## LOC_Os03g48850 (valine--tRNA ligase) in Oryza sativa

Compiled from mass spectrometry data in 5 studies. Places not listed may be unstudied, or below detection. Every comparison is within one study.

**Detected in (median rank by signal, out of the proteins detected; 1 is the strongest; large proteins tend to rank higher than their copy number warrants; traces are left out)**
shoot [rank 520 of 4300 (1 study)]
shoot (Oryza sativa with Rhizoctonia solani) [rank 570 of 4300 (1 study)]
seedling [rank 840 of 4200 (1 study)]
leaf [rank 1100 of 4500 (2 studies)]
leaf (Oryza sativa with Magnaporthe oryzae) [rank 1100 of 2300 (1 study)]
anther [rank 1200 of 1700 (1 study)]